**Rattus norvegicus Epcam, Epithelial cell adhesion molecule**

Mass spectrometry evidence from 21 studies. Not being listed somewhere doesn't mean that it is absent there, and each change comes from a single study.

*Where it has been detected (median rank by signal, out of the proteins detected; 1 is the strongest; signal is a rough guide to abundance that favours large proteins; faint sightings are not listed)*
- cultured neuronal cells — #200 of 6300 (1 study)
- colon — #190 of 1800 (1 study)
- PC12 cells — #900 of 3600 (1 study)
- submandibular gland — #1200 of 4700 (1 study)
- lung — #1700 of 7600 (2 studies, 1400 to 2000)
- kidney tubules — #1500 of 5900 (1 study)
- INS-1E cells — #2000 of 10000 (1 study)
- kidney — #1600 of 4000 (6 studies, 1100 to 1600)
- cochlea — #1200 of 2000 (1 study)
- neurointermediate lobe of pituitary — #2500 of 7400 (2 studies, 2100 to 3000)
- glomerulus — #2400 of 6200 (1 study)
- INS-1 cells — #2800 of 5000 (1 study)

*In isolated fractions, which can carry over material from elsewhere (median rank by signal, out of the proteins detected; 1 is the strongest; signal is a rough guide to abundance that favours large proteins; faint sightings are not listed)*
- cultured neuronal cells, culture medium — #140 of 2900 (1 study)
- PC12 cells, culture medium — #140 of 1600 (2 studies, 97 to 180)
- INS-1E cells, nucleus — #1400 of 9300 (1 study)
- INS-1E cells, membranes — #1500 of 9300 (1 study)

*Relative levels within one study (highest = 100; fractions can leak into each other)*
- kidney 100, lung 65
- fractions of INS-1E cells: nucleus 100, membranes 57, whole 44, cytoplasm 8

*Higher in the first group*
- NHE6 knockout vs wild type — hippocampus of 8.5-month-old male rats — 1.9× (n=7)

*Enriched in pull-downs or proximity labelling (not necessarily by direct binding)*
- UV crosslinking vs no UV, after pacSph labelling — streptavidin pull-downs of pacSph-labelled sphingolipid-protein complexes from Sgpl1-knockout rat Ins1E cells — 5.8× (n=4, technical repeats)

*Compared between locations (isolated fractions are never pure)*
- cytoplasm vs total lysate — Rattus norvegicus INS-1E cells — 7.3× lower (n=3)
- nucleus vs total lysate — Rattus norvegicus INS-1E cells — 2× higher (n=3)
- kidney vs lung — Rattus norvegicus — 2.1× higher (n=8, technical repeats)
- kidney vs liver — Rattus norvegicus — quantified only in kidney (n=3)
- tubules vs glomeruli, after ex vivo perifusion — Rattus norvegicus — 2.6× higher (n=3)
- lung vs kidney — Rattus norvegicus — 1.7× lower (n=4)
- testis vs kidney — Rattus norvegicus — quantified only in kidney (n=4)